**PSMD13, 26S proteasome non-ATPase regulatory subunit 13, Macaca mulatta**

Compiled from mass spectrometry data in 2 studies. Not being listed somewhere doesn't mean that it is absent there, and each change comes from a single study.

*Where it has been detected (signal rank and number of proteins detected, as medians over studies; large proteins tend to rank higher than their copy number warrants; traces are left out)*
  seminal plasma  rank 640 of 1600 (1 study)
  pituitary gland  rank 1500 of 7200 (1 study)
  spleen  rank 1600 of 6400 (1 study)
  pancreas  rank 1500 of 5300 (1 study)
  skin of back  rank 1600 of 5300 (1 study)
  stomach  rank 1800 of 6600 (1 study)
  fallopian tube  rank 1800 of 6400 (1 study)
  hippocampus  rank 1700 of 5800 (1 study)
  thymus  rank 1800 of 6800 (1 study)
  duodenum  rank 1800 of 5900 (1 study)
  cecum  rank 1900 of 6500 (1 study)
  superior temporal gyrus  rank 1800 of 6000 (1 study)
  frontal pole  rank 1900 of 6000 (1 study)
  lung  rank 1900 of 6200 (1 study)
  adrenal gland  rank 2100 of 7100 (1 study)
  hypothalamus  rank 2100 of 6100 (1 study)
  supramarginal gyrus  rank 2200 of 6200 (1 study)
  liver  rank 2000 of 4900 (1 study)
  skeletal muscle  rank 1300 of 2000 (1 study)
  kidney  rank 2200 of 5900 (1 study)
  aortic arch  rank 2100 of 4800 (1 study)
  uterus  rank 2100 of 4800 (1 study)
  ileocecum  rank 2400 of 5300 (1 study)
  ovary  rank 2200 of 4400 (1 study)
  facial skin  rank 2000 of 3400 (1 study)
  carotid artery  rank 2300 of 4500 (1 study)
  thyroid gland  rank 2500 of 5000 (1 study)
  femoral artery  rank 2300 of 3500 (1 study)
  femoral vein  rank 2300 of 3300 (1 study)